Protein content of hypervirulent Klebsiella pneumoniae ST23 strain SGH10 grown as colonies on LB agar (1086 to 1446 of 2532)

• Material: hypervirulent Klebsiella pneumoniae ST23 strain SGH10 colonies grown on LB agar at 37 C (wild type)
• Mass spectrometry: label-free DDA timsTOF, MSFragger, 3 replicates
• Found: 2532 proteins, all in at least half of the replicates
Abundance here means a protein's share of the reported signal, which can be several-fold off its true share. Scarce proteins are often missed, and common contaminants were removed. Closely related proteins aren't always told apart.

1086. Putative phosphatase YqaB (AUB46481.1)  120 ppm
1087. Esterase ybfF (AUB49007.1)  120 ppm
1088. Acetate operon repressor (AUB50255.1)  120 ppm
1089. ATPase, AFG1 family (AUB45893.1)  120 ppm
1090. Holliday junction DNA helicase (AUB48796.1)  120 ppm
1091. D-mannonate oxidoreductase (AUB46941.1)  120 ppm
1092. Arabinose-proton symporter (AUB48024.1)  110 ppm
1093. Arylsulfatase (AUB46070.1)  110 ppm
1094. Dihydroorotate dehydrogenase (AUB48749.1)  110 ppm
1095. Dipeptide-binding ABC transporter, periplasmic substrate-binding component (AUB47796.1)  110 ppm
1096. Di-/tripeptide transporter (AUB46213.1)  110 ppm
1097. Chromosome (plasmid) partitioning protein ParA (plasmid) (AUB50536.1)  110 ppm
1098. Cytoplasmic axial filament protein CafA and Ribonuclease G (AUB45869.1)  110 ppm
1099. Protein-N(5)-glutamine methyltransferase PrmB, methylates LSU ribosomal protein L3p (AUB46824.1)  110 ppm
1100. Luciferase-like monooxygenase (AUB45956.1)  110 ppm
1101. ATP-dependent RNA helicase HrpA (AUB48245.1)  110 ppm
1102. Argininosuccinate lyase (AUB50382.1)  110 ppm
1103. hypothetical protein SGH10_004874 (AUB50202.1)  110 ppm
1104. tRNA (guanine46-N7-)-methyltransferase (AUB46134.1)  110 ppm
1105. UDP-galactopyranose mutase (AUB47062.1)  110 ppm
1106. Type I restriction-modification system, specificity subunit S (AUB50204.1)  110 ppm
1107. hypothetical protein SGH10_001196 (AUB46588.1)  110 ppm
1108. Ornithine carbamoyltransferase (AUB49997.1)  110 ppm
1109. Homocysteine S-methyltransferase (AUB49448.1)  110 ppm
1110. Uncharacterized protein YtfN (AUB50040.1)  110 ppm
1111. Enterobactin synthetase component F, serine activating enzyme (AUB49107.1)  110 ppm
1112. Thymidylate kinase (AUB48621.1)  110 ppm
1113. GCN5-related N-acetyltransferase (AUB48069.1)  110 ppm
1114. UDP-N-acetylglucosamine 2-epimerase (AUB50351.1)  110 ppm
1115. 2-keto-3-deoxy-D-arabino-heptulosonate-7- phosphate synthase I alpha (AUB48962.1)  110 ppm
1116. Protein involved in catabolism of external DNA (AUB45662.1)  110 ppm
1117. Phosphate:acyl-ACP acyltransferase PlsX (AUB48629.1)  110 ppm
1118. Acyl-CoA thioesterase II (AUB49340.1)  110 ppm
1119. Inosine-uridine preferring nucleoside hydrolase (AUB49734.1)  110 ppm
1120. Histidine utilization repressor (AUB48932.1)  110 ppm
1121. YrbA protein (AUB45924.1)  110 ppm
1122. putative membrane fusion protein (MFP) component of efflux pump, membrane anchor protein YbhG (AUB48903.1)  110 ppm
1123. Soluble aldose sugar dehydrogenase, PQQ-dependent (AUB48853.1)  110 ppm
1124. Conserved uncharacterized protein CreA (AUB49764.1)  110 ppm
1125. Chromosome partition protein MukF (AUB48770.1)  110 ppm
1126. Imidazole glycerol phosphate synthase cyclase subunit (AUB47069.1)  110 ppm
1127. Phenylacetate-coenzyme A ligase (AUB48250.1)  110 ppm
1128. Aspartokinase (AUB49757.1)  110 ppm
1129. Arginine ABC transporter, ATP-binding protein ArtP (AUB48824.1)  110 ppm
1130. Menaquinone-specific isochorismate synthase (AUB46883.1)  110 ppm
1131. Arginine pathway regulatory protein ArgR, repressor of arg regulon (AUB45879.1)  110 ppm
1132. LSU rRNA 2'-O-methyl-C2498 methyltransferase RlmM (AUB46346.1)  110 ppm
1133. S-adenosylmethionine decarboxylase proenzyme (AUB49638.1)  110 ppm
1134. Glutamate racemase (AUB50375.1)  110 ppm
1135. Transcription regulator [contains diacylglycerol kinase catalytic domain] (AUB47019.1)  110 ppm
1136. ABC-type multidrug transport system, ATPase component (AUB49629.1)  110 ppm
1137. tmRNA-binding protein SmpB (AUB46567.1)  110 ppm
1138. Diaminohydroxyphosphoribosylaminopyrimidine deaminase (AUB49390.1)  110 ppm
1139. Putative ATPase component of ABC transporter with duplicated ATPase domain (AUB48871.1)  110 ppm
1140. LSU m5C1962 methyltransferase RlmI (AUB48729.1)  110 ppm
1141. Putative membrane protein (AUB46939.1)  100 ppm
1142. Methylglyoxal synthase (AUB48732.1)  100 ppm
1143. hypothetical protein SGH10_005443 (plasmid) (AUB50742.1)  100 ppm
1144. tRNA uridine 5-carboxymethylaminomethyl modification enzyme GidA (AUB50483.1)  100 ppm
1145. 4-hydroxy-3-methylbut-2-enyl diphosphate reductase (AUB49735.1)  100 ppm
1146. Sodium/glutamate symport protein (AUB45510.1)  100 ppm
1147. Galactose-1-phosphate uridylyltransferase (AUB48958.1)  100 ppm
1148. Twin-arginine translocation protein TatA (AUB50309.1)  100 ppm
1149. Ribokinase (AUB50472.1)  100 ppm
1150. Phosphopantothenoylcysteine decarboxylase (AUB45544.1)  100 ppm
1151. L-2-hydroxyglutarate oxidase (AUB49508.1)  100 ppm
1152. Arginine ABC transporter, periplasmic arginine-binding protein ArtI (AUB50089.1)  100 ppm
1153. N-succinyl-L,L-diaminopimelate desuccinylase (AUB46743.1)  100 ppm
1154. Inosose isomerase (AUB49987.1)  100 ppm
1155. Galactose operon repressor, GalR-LacI family of transcriptional regulators (AUB46266.1)  100 ppm
1156. Oxidoreductase, aldo/keto reductase family (AUB46274.1)  100 ppm
1157. LysR-family transcriptional regulator YhaJ (AUB45995.1)  100 ppm
1158. 2-acylglycerophosphoethanolamine acyltransferase (AUB46272.1)  100 ppm
1159. UDP-N-acetylglucosamine--N-acetylmuramyl- (pentapeptide) pyrophosphoryl-undecaprenol N-acetylglucosamine transferase (AUB49674.1)  100 ppm
1160. 3-ketoacyl-CoA thiolase (AUB46820.1)  100 ppm
1161. Lipoprotein nlpI precursor (AUB45953.1)  100 ppm
1162. LysR family transcriptional regulator YafC (AUB49542.1)  100 ppm
1163. Riboflavin kinase (AUB49739.1)  100 ppm
1164. Ketol-acid reductoisomerase (AUB50364.1)  100 ppm
1165. D-erythrose-4-phosphate dehydrogenase (AUB46161.1)  100 ppm
1166. Molybdopterin biosynthesis protein MoeA (AUB48862.1)  100 ppm
1167. Periplasmic protein YqjC (AUB46002.1)  100 ppm
1168. Molybdenum ABC transporter, periplasmic molybdenum-binding protein ModA (AUB48953.1)  100 ppm
1169. Conserved hypothetical protein (perhaps related to histidine degradation) (AUB48381.1)  100 ppm
1170. ABC transporter, periplasmic spermidine putrescine-binding protein PotD (AUB47786.1)  99 ppm
1171. Competence/damage-inducible protein CinA (AUB46893.1)  99 ppm
1172. RNA polymerase sigma factor RpoE (AUB46608.1)  99 ppm
1173. Iron-sulfur cluster assembly protein SufD (AUB47572.1)  98 ppm
1174. Glutaredoxin 1 (AUB48841.1)  98 ppm
1175. Apo-citrate lyase phosphoribosyl-dephospho-CoA transferase (AUB49713.1)  98 ppm
1176. Fe(2+)/alpha-ketoglutarate-dependent dioxygenase LpxO (AUB46508.1)  97 ppm
1177. NADH-ubiquinone oxidoreductase chain L (AUB46878.1)  97 ppm
1178. Phosphodiesterase yfcE (AUB46856.1)  97 ppm
1179. 3-deoxy-D-manno-octulosonate 8-phosphate phosphatase (AUB45916.1)  97 ppm
1180. Diaminopimelate epimerase (AUB50332.1)  97 ppm
1181. Enoyl-[acyl-carrier-protein] reductase (AUB48058.1)  97 ppm
1182. Allophanate hydrolase 2 subunit 1 (AUB48994.1)  97 ppm
1183. Transcriptional regulator, TetR family (AUB46553.1)  97 ppm
1184. Phosphoribosylformimino-5-aminoimidazole carboxamide ribotide isomerase (AUB47070.1)  97 ppm
1185. Zinc resistance-associated protein (AUB50266.1)  96 ppm
1186. hypothetical protein SGH10_001111 (AUB46503.1)  96 ppm
1187. Beta-ketoadipate enol-lactone hydrolase (AUB48180.1)  96 ppm
1188. Lactam utilization protein LamB (AUB48992.1)  96 ppm
1189. Dipeptidyl carboxypeptidase Dcp (AUB48130.1)  96 ppm
1190. N-acetyl-D-glucosamine kinase (AUB48601.1)  95 ppm
1191. Transcriptional repressor protein TyrR (AUB48360.1)  95 ppm
1192. Acetyltransferase YpeA (AUB46772.1)  95 ppm
1193. Serine acetyltransferase (AUB45573.1)  95 ppm
1194. UDP-N-acetylmuramate--alanine ligase (AUB49672.1)  95 ppm
1195. Zinc uptake regulation protein ZUR (AUB50224.1)  95 ppm
1196. Lipopolysaccharide biosynthesis protein RffA (AUB50346.1)  95 ppm
1197. Succinylglutamate desuccinylase (AUB48231.1)  94 ppm
1198. Uncharacterized protein YtfM precursor (AUB50041.1)  94 ppm
1199. hypothetical protein SGH10_003138 (AUB48503.1)  94 ppm
1200. UPF0301 protein YqgE (AUB46148.1)  94 ppm
1201. Cell division protein FtsX (AUB45700.1)  94 ppm
1202. 16S ribosomal RNA 7-methylguanosine (m7G) methyltransferase GidB (AUB50484.1)  94 ppm
1203. Cobalt-precorrin-4 C11-methyltransferase (AUB46326.1)  94 ppm
1204. hypothetical protein SGH10_003216 (AUB48581.1)  94 ppm
1205. Septum site-determining protein MinC (AUB47328.1)  93 ppm
1206. ClbC malonyl CoA-acyl carrier protein transacylase (AUB47109.1)  93 ppm
1207. Glutamate synthase (AUB45900.1)  93 ppm
1208. POTASSIUM/PROTON ANTIPORTER ROSB (AUB49293.1)  93 ppm
1209. S-formylglutathione hydrolase (AUB46955.1)  92 ppm
1210. Acetylornithine aminotransferase (AUB45781.1)  92 ppm
1211. 3-deoxy-D-manno-octulosonic-acid transferase (AUB45551.1)  92 ppm
1212. Arabinose-proton symporter (AUB46153.1)  92 ppm
1213. tRNA (uridine-5-oxyacetic acid methyl ester) 34 synthase (AUB47258.1)  92 ppm
1214. Acetate permease ActP (cation/acetate symporter) (AUB50167.1)  92 ppm
1215. Chromosome (plasmid) partitioning protein ParB (plasmid) (AUB50535.1)  92 ppm
1216. Transcriptional regulator, GntR family domain / Aspartate aminotransferase (AUB47785.1)  91 ppm
1217. Transcriptional regulatory protein YciT (AUB48386.1)  91 ppm
1218. Putative cell division protein precursor (AUB46097.1)  91 ppm
1219. Glycerol dehydrogenase (AUB46034.1)  91 ppm
1220. 5-carboxymethyl-2-oxo-hex-3- ene-1,7-dioate decarboxylase (AUB49830.1)  91 ppm
1221. Arylesterase precursor (AUB49279.1)  91 ppm
1222. Transcriptional regulator SlmA, TetR family (AUB45542.1)  91 ppm
1223. Histidinol-phosphate aminotransferase (AUB47073.1)  91 ppm
1224. Putative Nudix hydrolase YfcD (AUB46857.1)  90 ppm
1225. LysR family transcriptional regulator YdcI (AUB47763.1)  90 ppm
1226. 3',5'-cyclic-nucleotide phosphodiesterase (AUB46085.1)  90 ppm
1227. Transcriptional regulator, MarR family (AUB46408.1)  90 ppm
1228. Respiratory nitrate reductase beta chain (AUB47495.1)  90 ppm
1229. Pyridoxamine 5'-phosphate oxidase (AUB47737.1)  90 ppm
1230. N-acetylmuramoyl-L-alanine amidase (AUB46294.1)  90 ppm
1231. putative permease (AUB49990.1)  89 ppm
1232. Right origin-binding protein (AUB49765.1)  89 ppm
1233. DNA-damage-inducible protein D (AUB45427.1)  89 ppm
1234. hypothetical protein SGH10_000724 (AUB46124.1)  89 ppm
1235. Anaerobic dimethyl sulfoxide reductase chain A (AUB48794.1)  89 ppm
1236. Dipeptide transport ATP-binding protein DppD (AUB45627.1)  89 ppm
1237. hypothetical protein SGH10_004569 (AUB49901.1)  89 ppm
1238. Glucarate dehydratase (AUB46376.1)  89 ppm
1239. Glucitol operon repressor (AUB46465.1)  88 ppm
1240. 4-hydroxyphenylacetate 3-monooxygenase (AUB49838.1)  88 ppm
1241. aerobactin biosynthesis protein IucA, Citrate:6-N-acetyl-6-N-hydroxy-L-lysine ligase (plasmid) (AUB50686.1)  88 ppm
1242. Uncharacterized protein YidR (AUB45423.1)  88 ppm
1243. Glutathione-regulated potassium-efflux system ATP-binding protein (AUB45788.1)  88 ppm
1244. AUB46220.1  88 ppm
1245. Phosphoribulokinase-like protein, function unknown (AUB45785.1)  87 ppm
1246. L,D-transpeptidase YcfS (AUB48606.1)  87 ppm
1247. AUB48945.1  87 ppm
1248. Phosphoribosylaminoimidazole carboxylase ATPase subunit (AUB49255.1)  87 ppm
1249. Gfa-like protein (AUB48247.1)  86 ppm
1250. Autoinducer 2 (AI-2) kinase LsrK (AUB46018.1)  86 ppm
1251. ADP compounds hydrolase NudE (AUB45759.1)  86 ppm
1252. Dipeptide transport ATP-binding protein DppF (AUB45628.1)  86 ppm
1253. ADP-ribose pyrophosphatase (AUB46083.1)  86 ppm
1254. Histidine ABC transporter, ATP-binding protein HisP (AUB46849.1)  86 ppm
1255. Nucleoside permease NupC (AUB49780.1)  86 ppm
1256. Fumarate reductase subunit C (AUB50098.1)  85 ppm
1257. Alcohol dehydrogenase (plasmid) (AUB50717.1)  85 ppm
1258. YbbL ABC transporter ATP-binding protein (AUB49283.1)  85 ppm
1259. ClbF butyryl-CoA dehydrogenase (AUB47112.1)  85 ppm
1260. D-alanine--D-alanine ligase (AUB49671.1)  85 ppm
1261. UDP-glucuronic acid oxidase (UDP-4-keto-hexauronic acid decarboxylating) (AUB45683.1)  85 ppm
1262. Prolipoprotein diacylglyceryl transferase (AUB46282.1)  85 ppm
1263. Transcriptional regulator, LysR family (AUB47810.1)  85 ppm
1264. Hemolysin (AUB50222.1)  85 ppm
1265. Putrescine ABC transporter putrescine-binding protein PotF (AUB48836.1)  85 ppm
1266. hypothetical protein SGH10_004322 (AUB49661.1)  85 ppm
1267. Uncharacterized protein YfaZ precursor (AUB46892.1)  84 ppm
1268. Excinuclease ABC subunit B (AUB48921.1)  84 ppm
1269. 2,3-bisphosphoglycerate-independent phosphoglycerate mutase (AUB45568.1)  84 ppm
1270. NAD(P)HX epimerase / NAD(P)HX dehydratase (AUB50087.1)  84 ppm
1271. Glutamate Aspartate transport system permease protein GltK (AUB49030.1)  84 ppm
1272. PhnO protein (AUB45616.1)  84 ppm
1273. putative lipoprotein yajI (AUB49392.1)  84 ppm
1274. Imidazole glycerol phosphate synthase amidotransferase subunit (AUB47071.1)  83 ppm
1275. Gamma-glutamyl-aminobutyraldehyde dehydrogenase (AUB48705.1)  83 ppm
1276. AUB50137.1  83 ppm
1277. Phosphoheptose isomerase (AUB45967.1)  83 ppm
1278. N-acetyl-gamma-glutamyl-phosphate reductase (AUB50384.1)  83 ppm
1279. ATP-dependent DNA helicase UvrD/PcrA (AUB50328.1)  83 ppm
1280. Ribosome hibernation protein YhbH (AUB45911.1)  83 ppm
1281. hypothetical protein SGH10_004697 (AUB50028.1)  83 ppm
1282. Glycine cleavage system transcriptional antiactivator GcvR (AUB46735.1)  83 ppm
1283. Thiamin ABC transporter, substrate-binding component (AUB49701.1)  83 ppm
1284. Putative membrane protein (AUB50043.1)  82 ppm
1285. Flavodoxin 1 (AUB49009.1)  82 ppm
1286. Response regulator BaeR (AUB47021.1)  82 ppm
1287. Replicative DNA helicase (AUB50218.1)  82 ppm
1288. NadR transcriptional regulator / Nicotinamide-nucleotide adenylyltransferase, NadR family (AUB49771.1)  82 ppm
1289. Transaldolase (AUB50389.1)  82 ppm
1290. Dihydropteroate synthase (AUB45937.1)  82 ppm
1291. Tellurite resistance protein TehB (AUB47773.1)  82 ppm
1292. Hexuronate utilization operon transcriptional repressor ExuR (AUB46005.1)  82 ppm
1293. Mannose-6-phosphate isomerase (AUB48577.1)  81 ppm
1294. Thioredoxin 2 (AUB46601.1)  81 ppm
1295. ABC transporter, periplasmic spermidine putrescine-binding protein PotD (AUB48587.1)  81 ppm
1296. Mobile element protein (plasmid) (AUB50542.1)  81 ppm
1297. Allophanate hydrolase 2 subunit 2 (AUB48993.1)  81 ppm
1298. 1-deoxy-D-xylulose 5-phosphate reductoisomerase (AUB49572.1)  80 ppm
1299. 5-nucleotidase SurE (AUB46401.1)  80 ppm
1300. Flavodoxin reductases (ferredoxin-NADPH reductases) family 1 (AUB48747.1)  80 ppm
1301. Phosphate regulon transcriptional regulatory protein PhoB (SphR) (AUB49418.1)  80 ppm
1302. Translation elongation factor G (AUB47080.1)  80 ppm
1303. Cys-tRNA(Pro) deacylase YbaK (AUB49289.1)  80 ppm
1304. Trk system potassium uptake protein TrkA (AUB45837.1)  80 ppm
1305. Allantoate amidohydrolase (AUB49261.1)  80 ppm
1306. UDP-N-acetylenolpyruvoylglucosamine reductase (AUB50295.1)  80 ppm
1307. DJ-1/YajL/PfpI superfamily protein (AUB49379.1)  80 ppm
1308. Putative sulfite oxidase subunit YedY (AUB45862.1)  79 ppm
1309. Purine nucleotide synthesis repressor (AUB47716.1)  79 ppm
1310. L-alanine-DL-glutamate epimerase (AUB48357.1)  79 ppm
1311. 2-dehydropantoate 2-reductase (AUB49378.1)  79 ppm
1312. Octaprenyl diphosphate synthase (AUB49383.1)  79 ppm
1313. putative Permease (AUB49989.1)  79 ppm
1314. Membrane-bound lytic murein transglycosylase B precursor (AUB46471.1)  79 ppm
1315. NAD(P)H-flavin oxidoreductase (AUB47822.1)  78 ppm
1316. 3-oxoacyl-[acyl-carrier-protein] synthase, KASII (AUB47935.1)  78 ppm
1317. Glutamate synthase (AUB45899.1)  78 ppm
1318. 23S ribosomal RNA pseudouridine synthase D (AUB46592.1)  78 ppm
1319. 16S ribosomal RNA methyltransferase E (AUB46150.1)  78 ppm
1320. ClbH non-ribosomal peptide synthetase modules (AUB47114.1)  78 ppm
1321. Acylphosphate phosphohydrolase (AUB48726.1)  78 ppm
1322. hypothetical protein SGH10_000251 (AUB45659.1)  78 ppm
1323. hypothetical protein SGH10_005245 (plasmid) (AUB50544.1)  78 ppm
1324. Siroheme synthase / Precorrin-2 oxidase (AUB45772.1)  78 ppm
1325. Putative membrane protein (AUB49869.1)  78 ppm
1326. Phosphohistidine phosphatase SixA (AUB46822.1)  78 ppm
1327. Cob(I)alamin adenosyltransferase (AUB48402.1)  78 ppm
1328. PTS system, fructose-specific IIB component (AUB46948.1)  78 ppm
1329. Aerobic respiration control sensor protein arcB (AUB45905.1)  77 ppm
1330. Transcriptional regulator, PadR family (AUB46027.1)  77 ppm
1331. Aspartokinase (AUB50398.1)  77 ppm
1332. D-glycero-D-manno-heptose 1,7-bisphosphate phosphatase (AUB49544.1)  77 ppm
1333. Dipeptide-binding ABC transporter (AUB49131.1)  77 ppm
1334. Putative deoxyribonuclease YcfH (AUB48619.1)  77 ppm
1335. Cell division protein MraZ (AUB49683.1)  77 ppm
1336. TsaE protein, required for threonylcarbamoyladenosine t(6)A37 formation in tRNA (AUB50086.1)  77 ppm
1337. 23S ribosomal RNA pseudouridine synthase F (AUB50251.1)  77 ppm
1338. Hydroxyacylglutathione hydrolase (AUB49537.1)  76 ppm
1339. Beta-xylosidase (AUB49898.1)  76 ppm
1340. Phospholipase A1 precursor (AUB50324.1)  76 ppm
1341. Lipid A biosynthesis (KDO) 2-(lauroyl)-lipid IVA acyltransferase (AUB47272.1)  76 ppm
1342. 5-methyltetrahydropteroyltriglutamate-- homocysteine methyltransferase (AUB50316.1)  76 ppm
1343. Lysine decarboxylase 2, constitutive (AUB49559.1)  76 ppm
1344. hypothetical protein SGH10_001201 (AUB46593.1)  76 ppm
1345. putative phage inhibition, colicin resistance and tellurite resistance protein (plasmid) (AUB50724.1)  76 ppm
1346. Transcriptional regulator, GntR family (AUB48132.1)  76 ppm
1347. NADH dehydrogenase (AUB48611.1)  76 ppm
1348. Rrf2 family transcriptional regulator, group III (AUB46560.1)  75 ppm
1349. Holliday junction DNA helicase RuvB (AUB47267.1)  75 ppm
1350. Isoaspartyl aminopeptidase (AUB48861.1)  75 ppm
1351. Transcriptional regulator, TetR family (AUB47832.1)  75 ppm
1352. Ribosomal protein S3 (AUB48673.1)  75 ppm
1353. Phosphate transport system regulatory protein PhoU (AUB50502.1)  75 ppm
1354. AUB47108.1  75 ppm
1355. Aldose 1-epimerase (AUB48960.1)  75 ppm
1356. Glucose-1-phosphate thymidylyltransferase (AUB50348.1)  75 ppm
1357. hypothetical protein SGH10_005406 (plasmid) (AUB50705.1)  75 ppm
1358. Universal stress protein C (AUB47251.1)  75 ppm
1359. Glycolate dehydrogenase (AUB47550.1)  75 ppm
1360. putative flavoprotein YqcA (clustered with tRNA pseudouridine synthase C) (AUB46373.1)  75 ppm
1361. Large-conductance mechanosensitive channel (AUB45836.1)  74 ppm
1362. Ferrous iron transport protein B (AUB45748.1)  74 ppm
1363. 16S ribosomal RNA methyltransferase I (AUB45970.1)  74 ppm
1364. 2-ketogluconate kinase (AUB45610.1)  74 ppm
1365. Iron-sulfur cluster assembly protein SufB (AUB47570.1)  74 ppm
1366. D-galactarate dehydratase (AUB45985.1)  74 ppm
1367. 1-phosphofructokinase (AUB46947.1)  74 ppm
1368. ABC transporter (iron.B12.siderophore.hemin), periplasmic substrate-binding component (AUB47559.1)  73 ppm
1369. Nucleoside-diphosphate-sugar epimerase (AUB49375.1)  73 ppm
1370. Putative regulator protein (AUB50478.1)  73 ppm
1371. putative acetyltransferase (AUB45706.1)  73 ppm
1372. Cystathionine gamma-synthase (AUB50399.1)  73 ppm
1373. GNAT family acetyltransferase YiiD potentially involved in tRNA processing (AUB50449.1)  73 ppm
1374. Putative protease (AUB47020.1)  73 ppm
1375. Butyryl-CoA dehydrogenase (AUB49530.1)  73 ppm
1376. Glutamate-ammonia-ligase adenylyltransferase (AUB46073.1)  73 ppm
1377. tRNA (5-methoxyuridine) 34 synthase (AUB47257.1)  73 ppm
1378. Macrolide-specific efflux protein MacA (AUB48809.1)  73 ppm
1379. 6-phospho-beta-glucosidase (AUB46185.1)  73 ppm
1380. 4-diphosphocytidyl-2-C-methyl-D-erythritol kinase (AUB47468.1)  73 ppm
1381. putative fimbrial-like protein (AUB46239.1)  72 ppm
1382. hypothetical protein SGH10_004886 (AUB50214.1)  72 ppm
1383. Ribose ABC transport system, periplasmic ribose-binding protein RbsB (AUB47460.1)  72 ppm
1384. Putrescine aminotransferase (AUB46026.1)  72 ppm
1385. Acetyl-CoA acetyltransferase (AUB48251.1)  72 ppm
1386. Peptide methionine sulfoxide reductase MsrB (AUB48475.1)  72 ppm
1387. glutathione S-transferase YfcF-like protein (AUB46855.1)  71 ppm
1388. Cell division protein FtsJ / Ribosomal RNA large subunit methyltransferase E (AUB45935.1)  71 ppm
1389. hypothetical protein SGH10_005110 (AUB50414.1)  71 ppm
1390. DNA polymerase III subunits gamma and tau (AUB49300.1)  71 ppm
1391. Copper sensory histidine kinase CpxA (AUB50413.1)  71 ppm
1392. Twin-arginine translocation protein TatB (AUB50308.1)  71 ppm
1393. Aspartokinase (AUB50248.1)  71 ppm
1394. C4-dicarboxylate transporter DcuB (AUB50283.1)  71 ppm
1395. 4-hydroxythreonine-4-phosphate dehydrogenase (AUB48596.1)  71 ppm
1396. Phosphogluconate repressor HexR, RpiR family (AUB47274.1)  71 ppm
1397. 4-hydroxy-tetrahydrodipicolinate synthase (AUB48083.1)  70 ppm
1398. carbonic anhydrase, family 3 (AUB45847.1)  70 ppm
1399. Guanosine-5'-triphosphate,3'-diphosphate pyrophosphatase (AUB50357.1)  70 ppm
1400. Fructose-specific phosphocarrier protein HPr (AUB46946.1)  70 ppm
1401. hemolysin expression modulating protein (AUB49311.1)  70 ppm
1402. Membrane-bound lysozyme inhibitor of c-type lysozyme (AUB47736.1)  70 ppm
1403. Pyruvate formate-lyase (AUB47359.1)  70 ppm
1404. Membrane protein YciC, linked to IspA (AUB48425.1)  70 ppm
1405. 4-hydroxythreonine-4-phosphate dehydrogenase (AUB49720.1)  70 ppm
1406. Shikimate 5-dehydrogenase I alpha (AUB45845.1)  69 ppm
1407. Transcriptional regulatory protein CitB, DpiA (AUB49716.1)  69 ppm
1408. Glycerol-3-phosphate regulon repressor, DeoR family (AUB48114.1)  69 ppm
1409. hypothetical protein SGH10_004875 (AUB50203.1)  69 ppm
1410. Acetolactate synthase small subunit (AUB49685.1)  69 ppm
1411. Cytosine deaminase (AUB45775.1)  69 ppm
1412. ErpA, essential respiratory protein A / probable iron binding protein from the HesB_IscA_SufA family (AUB49587.1)  69 ppm
1413. Putative kinase protein (plasmid) (AUB50744.1)  69 ppm
1414. 16S ribosomal RNA-stimulated GTPase EngC (AUB50091.1)  68 ppm
1415. ATP-dependent RNA helicase RhlE (AUB48895.1)  68 ppm
1416. Ribonuclease T (AUB47722.1)  68 ppm
1417. putative lipoprotein (AUB49727.1)  68 ppm
1418. NAD-dependent protein deacetylase of SIR2 family (AUB48600.1)  68 ppm
1419. hypothetical protein SGH10_002212 (AUB47580.1)  68 ppm
1420. Anaerobic dimethyl sulfoxide reductase chain B (AUB48793.1)  68 ppm
1421. CRISPR-associated protein, Cse4 family (AUB47633.1)  68 ppm
1422. Glycosyltransferase (AUB45552.1)  67 ppm
1423. HMP-PP hydrolase (pyridoxal phosphatase) Cof (AUB50318.1)  67 ppm
1424. Sigma factor RpoE negative regulatory protein RseB precursor (AUB46610.1)  67 ppm
1425. Inner membrane protein YqjE (AUB46000.1)  67 ppm
1426. putative transcriptional regulator (AUB47385.1)  67 ppm
1427. hypothetical protein SGH10_003510 (AUB48872.1)  67 ppm
1428. tRNA pseudouridine 13 synthase (AUB46400.1)  66 ppm
1429. Ethanolamine ammonia-lyase heavy chain (AUB46765.1)  66 ppm
1430. Ferric hydroxamate ABC transporter, ATP-binding protein FhuC (AUB49592.1)  66 ppm
1431. Starvation lipoprotein Slp-like protein (AUB47323.1)  66 ppm
1432. protein iraP (AUB49432.1)  66 ppm
1433. 5-carboxymethyl-2-oxo-hex-3- ene-1,7-dioate decarboxylase (AUB49829.1)  66 ppm
1434. 4-alpha-glucanotransferase (amylomaltase) (AUB45741.1)  66 ppm
1435. Unsaturated fatty acid biosynthesis repressor FabR, TetR family (AUB50379.1)  66 ppm
1436. Mannonate dehydratase (AUB46942.1)  66 ppm
1437. Respiratory nitrate reductase alpha chain (AUB47830.1)  66 ppm
1438. Na+ dependent nucleoside transporter NupC (AUB46800.1)  66 ppm
1439. Glycerophosphoryl diester phosphodiesterase (AUB45719.1)  66 ppm
1440. Molybdenum cofactor biosynthesis protein MoaC (AUB48914.1)  66 ppm
1441. Alcohol dehydrogenase (AUB45495.1)  66 ppm
1442. A/G-specific adenine glycosylase (AUB47036.1)  66 ppm
1443. ATP-dependent protease La (AUB48740.1)  66 ppm
1444. benzyl alcohol dehydrogenase (AUB47768.1)  66 ppm
1445. Mannonate dehydratase (AUB45904.1)  66 ppm
1446. hypothetical protein SGH10_003899 (AUB49246.1)  65 ppm